APBB3 – Amyloid-beta A4 precursor protein-binding family B member 3 in Homo sapiens [O95704]

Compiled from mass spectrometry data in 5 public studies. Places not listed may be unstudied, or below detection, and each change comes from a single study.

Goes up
- day 1 vs day 0 of neuronal differentiation — H9 human embryonic stem cells differentiating into induced neurons by NGN2 induction — 3.2x (n=2)
- day 2 vs day 0 of neuronal differentiation — H9 human embryonic stem cells differentiating into induced neurons by NGN2 induction — 4.7x (n=2)
- day 4 vs day 0 of neuronal differentiation — H9 human embryonic stem cells differentiating into induced neurons by NGN2 induction — 9.8x (n=2)
- day 6 vs day 0 of neuronal differentiation — H9 human embryonic stem cells differentiating into induced neurons by NGN2 induction — 13x (n=2); this study has 3 more such comparisons
- day 14 of neuronal induction vs undifferentiated iPSCs — human iPSC-derived cells carrying doxycycline-inducible NGN2, cultured feeder-free — quantified only in Day 14 neurons (n=3)

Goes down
- Ngn2-induced neurons (18 days) vs hiPSCs — human hiPSC-derived Ngn2-induced neurons vs human hiPSCs — 16x (n=2)
- HSV-1 (MOI 1, 5 days) vs mock infection — human iPSC-derived (KOLF2.1J) neurons differentiated for 21 days — 2.1x (n=3)

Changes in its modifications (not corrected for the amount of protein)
- S440 phosphorylation (O95704): 10% serum (10 min) vs untreated — human ML-1 cells — 39x lower (n=4)